## Proteins in serum from healthy human adults (validation cohort)

Serum from healthy adults was collected as a control group for an independent validation set in a study seeking blood markers of early pancreatic ductal adenocarcinoma. Small volumes of undepleted serum were digested with trypsin and measured by data-independent acquisition mass spectrometry.

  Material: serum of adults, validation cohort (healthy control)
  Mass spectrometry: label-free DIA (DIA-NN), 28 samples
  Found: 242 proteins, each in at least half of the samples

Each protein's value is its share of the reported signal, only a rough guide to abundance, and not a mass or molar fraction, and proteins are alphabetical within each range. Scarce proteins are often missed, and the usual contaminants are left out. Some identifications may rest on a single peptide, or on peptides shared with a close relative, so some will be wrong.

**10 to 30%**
  ALB, Albumin

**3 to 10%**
  APOA1, Apolipoprotein A-I
  IGHG1, Immunoglobulin heavy constant gamma 1
  IGHG2, Immunoglobulin heavy constant gamma 2
  IGKC, Immunoglobulin kappa constant
  P0DOX7, Immunoglobulin kappa light chain

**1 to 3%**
  A2M, Alpha-2-macroglobulin
  APOA2, Apolipoprotein A-II
  C3, Complement C3
  HP, Haptoglobin
  HPX, Hemopexin
  IGHA1, Immunoglobulin heavy constant alpha 1
  IGHM, Immunoglobulin heavy constant mu
  IGKV3-20, Immunoglobulin kappa variable 3-20
  IGLC2/IGLC3, Immunoglobulin lambda constant 2
  SERPINA1, Alpha-1-antitrypsin
  SERPINA3, Alpha-1-antichymotrypsin
  TF, Serotransferrin
  TTR, Transthyretin

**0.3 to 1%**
  A1BG, Alpha-1B-glycoprotein
  AHSG, Alpha-2-HS-glycoprotein
  APOB, Apolipoprotein B-100
  APOC3, Apolipoprotein C-III
  APOH, Beta-2-glycoprotein 1
  C4B, Complement C4-B
  C4BPA, C4b-binding protein alpha chain
  CLU, Clusterin
  CP, Ceruloplasmin
  GC, Vitamin D-binding protein
  HBB, Hemoglobin subunit beta
  IGHG4, Immunoglobulin heavy constant gamma 4
  IGHV3-15, Immunoglobulin heavy variable 3-15
  IGHV3-30/IGHV3-30-5, Immunoglobulin heavy variable 3-30
  IGKV2-28/IGKV2D-28, Immunoglobulin kappa variable 2-28
  IGKV3D-11/IGKV3-11, Immunoglobulin kappa variable 3D-11
  IGKV3D-15, Immunoglobulin kappa variable 3D-15
  IGKV3D-7, Immunoglobulin kappa variable 3D-7
  IGKV4-1, Immunoglobulin kappa variable 4-1
  IGLL5, Immunoglobulin lambda-like polypeptide 5
  ITIH2, Inter-alpha-trypsin inhibitor heavy chain H2
  ITIH4, Inter-alpha-trypsin inhibitor heavy chain H4
  KNG1, Kininogen-1
  ORM1, Alpha-1-acid glycoprotein 1
  ORM2, Alpha-1-acid glycoprotein 2
  SERPING1, Plasma protease C1 inhibitor
  VTN, Vitronectin

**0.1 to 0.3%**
  AGT, Angiotensinogen
  AMBP, Protein AMBP
  APCS, Serum amyloid P-component
  APOA4, Apolipoprotein A-IV
  APOC1, Apolipoprotein C-I
  APOC2, Apolipoprotein C-II
  APOD, Apolipoprotein D
  APOE, Apolipoprotein E
  APOM, Apolipoprotein M
  C1QB, Complement C1q subcomponent subunit B
  C1QC, Complement C1q subcomponent subunit C
  C1S, Complement C1s subcomponent
  C4A, Complement C4-A
  C5, Complement C5
  C9, Complement component C9
  CD5L, CD5 antigen-like
  CFB, Complement factor B
  CFH, Complement factor H
  DST, Dystonin
  F2, Prothrombin
  FN1, Fibronectin
  GSN, Gelsolin
  HBA1, Hemoglobin subunit alpha
  HRG, Histidine-rich glycoprotein
  IGHA2, Immunoglobulin heavy constant alpha 2
  IGHG3, Immunoglobulin heavy constant gamma 3
  IGHV3-49, Immunoglobulin heavy variable 3-49
  IGHV3-7, Immunoglobulin heavy variable 3-7
  IGHV3-74, Immunoglobulin heavy variable 3-74
  IGKV1-27, Immunoglobulin kappa variable 1-27
  IGKV1-5, Immunoglobulin kappa variable 1-5
  IGKV1-9, Immunoglobulin kappa variable 1-9
  IGKV2-24, Immunoglobulin kappa variable 2-24
  IGLV1-47, Immunoglobulin lambda variable 1-47
  ITIH1, Inter-alpha-trypsin inhibitor heavy chain H1
  JCHAIN, Immunoglobulin J chain
  LRG1, Leucine-rich alpha-2-glycoprotein
  PLG, Plasminogen
  PON1, Serum paraoxonase/arylesterase 1
  SAA4, Serum amyloid A-4 protein
  SERPINA6, Corticosteroid-binding globulin
  SERPINC1, Antithrombin-III
  SERPIND1, Heparin cofactor 2

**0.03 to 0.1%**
  AFM, Afamin
  APOL1, Apolipoprotein L1
  ATRN, Attractin
  AZGP1, Zinc-alpha-2-glycoprotein
  C1QA, Complement C1q subcomponent subunit A
  C1R, Complement C1r subcomponent
  C6, Complement component C6
  C7, Complement component C7
  C8A, Complement component C8 alpha chain
  C8B, Complement component C8 beta chain
  C8G, Complement component C8 gamma chain
  CFI, Complement factor I
  CPB2, Carboxypeptidase B2
  CPN2, Carboxypeptidase N subunit 2
  F10, Coagulation factor X
  F12, Coagulation factor XII
  FGA, Fibrinogen alpha chain
  GPX3, Glutathione peroxidase 3
  HPR, Haptoglobin-related protein
  IGFALS, Insulin-like growth factor-binding protein complex acid labile subunit
  IGHV2-70D, Immunoglobulin heavy variable 2-70D
  IGHV3-64D, Immunoglobulin heavy variable 3-64D
  IGHV4-38-2, Immunoglobulin heavy variable 4-38-2
  IGHV5-10-1, Immunoglobulin heavy variable 5-10-1
  IGHV5-51, Immunoglobulin heavy variable 5-51
  IGKV1-17, Immunoglobulin kappa variable 1-17
  IGKV1-39/IGKV1D-39, Immunoglobulin kappa variable 1-39
  IGLV1-51, Immunoglobulin lambda variable 1-51
  IGLV2-8, Immunoglobulin lambda variable 2-8
  IGLV3-10, Immunoglobulin lambda variable 3-10
  IGLV3-21, Immunoglobulin lambda variable 3-21
  IGLV3-25, Immunoglobulin lambda variable 3-25
  IGLV3-9, Immunoglobulin lambda variable 3-9
  IGLV7-43, Immunoglobulin lambda variable 7-43
  IGLV8-61, Immunoglobulin lambda variable 8-61
  ITIH3, Inter-alpha-trypsin inhibitor heavy chain H3
  LUM, Lumican
  P0DOX2, Immunoglobulin alpha-2 heavy chain
  PGLYRP2, N-acetylmuramoyl-L-alanine amidase
  PON3, Serum paraoxonase/lactonase 3
  PPBP, Platelet basic protein
  PROS1, Vitamin K-dependent protein S
  PZP, Pregnancy zone protein
  RBP4, Retinol-binding protein 4
  SERPINA4, Kallistatin
  SERPINF1, Pigment epithelium-derived factor
  SERPINF2, Alpha-2-antiplasmin

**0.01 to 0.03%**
  APOC4, Apolipoprotein C-IV
  APOF, Apolipoprotein F
  BCHE, Cholinesterase
  BTD, Biotinidase
  C2, Complement C2
  C4BPB, C4b-binding protein beta chain
  CD14, Monocyte differentiation antigen CD14
  CETP, Cholesteryl ester transfer protein
  CFD, Complement factor D
  CFHR2/CFHR1, Complement factor H-related protein 2
  CLEC3B, Tetranectin
  CPN1, Carboxypeptidase N catalytic chain
  ECM1, Extracellular matrix protein 1
  F9, Coagulation factor IX
  FBLN1, Fibulin-1
  FCN3, Ficolin-3
  FETUB, Fetuin-B
  FGB, Fibrinogen beta chain
  GPLD1, Phosphatidylinositol-glycan-specific phospholipase D
  HBD, Hemoglobin subunit delta
  IGFBP3, Insulin-like growth factor-binding protein 3
  IGHD, Immunoglobulin heavy constant delta
  IGHV1-18, Immunoglobulin heavy variable 1-18
  IGHV1-2, Immunoglobulin heavy variable 1-2
  IGHV1-3, Immunoglobulin heavy variable 1-3
  IGHV1-46, Immunoglobulin heavy variable 1-46
  IGHV1-69, Immunoglobulin heavy variable 1-69
  IGHV2-26, Immunoglobulin heavy variable 2-26
  IGHV4-4, Immunoglobulin heavy variable 4-4
  IGKJ1, Immunoglobulin kappa joining 1
  IGKV1-16, Immunoglobulin kappa variable 1-16
  IGLC7, Immunoglobulin lambda constant 7
  IGLV2-18, Immunoglobulin lambda variable 2-18
  IGLV3-19, Immunoglobulin lambda variable 3-19
  IGLV6-57, Immunoglobulin lambda variable 6-57
  IGLV9-49, Immunoglobulin lambda variable 9-49
  KLKB1, Plasma kallikrein
  LBP, Lipopolysaccharide-binding protein
  LCAT, Phosphatidylcholine-sterol acyltransferase
  LGALS3BP, Galectin-3-binding protein
  LPA, Apolipoprotein(a)
  P0DOX3, Immunoglobulin delta heavy chain
  PF4/PF4V1, Platelet factor 4
  PLTP, Phospholipid transfer protein
  PRG4, Proteoglycan 4
  PROC, Vitamin K-dependent protein C
  QSOX1, Sulfhydryl oxidase 1
  SAA1, Serum amyloid A-1 protein
  SELENOP, Selenoprotein P
  SERPINA10, Protein Z-dependent protease inhibitor
  SERPINA7, Thyroxine-binding globulin
  SHBG, Sex hormone-binding globulin
  ST3GAL6, Type 2 lactosamine alpha-2,3-sialyltransferase
  THBS1, Thrombospondin-1
  VWF, von Willebrand factor

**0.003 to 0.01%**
  ACTB/ACTG1, Actin, cytoplasmic 1
  ADIPOQ, Adiponectin
  ALDOB, Fructose-bisphosphate aldolase B
  B2M, Beta-2-microglobulin
  C1RL, Complement C1r subcomponent-like protein
  CA1, Carbonic anhydrase 1
  CDH5, Cadherin-5
  CFHR4, Complement factor H-related protein 4
  CHMP4A, Charged multivesicular body protein 4a
  CNDP1, Beta-Ala-His dipeptidase
  CRP, C-reactive protein
  F11, Coagulation factor XI
  F13A1, Coagulation factor XIII A chain
  F13B, Coagulation factor XIII B chain
  F5, Coagulation factor V
  FCGBP, IgGFc-binding protein
  FCN2, Ficolin-2
  HABP2, Factor VII-activating protease
  HGFAC, Hepatocyte growth factor activator serine protease
  IGHV1-24, Immunoglobulin heavy variable 1-24
  IGHV2-5, Immunoglobulin heavy variable 2-5
  IGHV3-72, Immunoglobulin heavy variable 3-72
  IGHV4-28, Immunoglobulin heavy variable 4-28
  IGHV6-1, Immunoglobulin heavy variable 6-1
  IGKV1D-16, Immunoglobulin kappa variable 1D-16
  IGKV1D-8, Immunoglobulin kappa variable 1D-8
  IGKV2-29, Immunoglobulin kappa variable 2-29
  IGKV2D-30, Immunoglobulin kappa variable 2D-30
  IGLV1-40, Immunoglobulin lambda variable 1-40
  IGLV2-14, Immunoglobulin lambda variable 2-14
  IGLV2-23, Immunoglobulin lambda variable 2-23
  IGLV5-45, Immunoglobulin lambda variable 5-45
  LYZ, Lysozyme C
  MASP2, Mannan-binding lectin serine protease 2
  MST1, Hepatocyte growth factor-like protein
  PCYOX1, Prenylcysteine oxidase 1
  PROZ, Vitamin K-dependent protein Z
  SELL, L-selectin
  SERPINA5, Plasma serine protease inhibitor
  TGFBI, Transforming growth factor-beta-induced protein ig-h3

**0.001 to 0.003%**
  CRTAC1, Cartilage acidic protein 1
  FGG, Fibrinogen gamma chain
  IGLV2-11, Immunoglobulin lambda variable 2-11
  KRT8/KRT7, Keratin, type II cytoskeletal 8
  MASP1, Mannan-binding lectin serine protease 1
  MBL2, Mannose-binding protein C
  PI16, Peptidase inhibitor 16
  PRDX2, Peroxiredoxin-2
  SPP2, Secreted phosphoprotein 24

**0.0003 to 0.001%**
  LCP1, Plastin-2
  TFRC, Transferrin receptor protein 1

The ranking follows the classic serum hierarchy: albumin first, then immunoglobulin chains, apolipoprotein A-I, complement C3, haptoglobin and protease inhibitors such as alpha-1-antitrypsin. Fibrinogen beta chain sits far down, consistent with clotting having removed most fibrinogen from serum.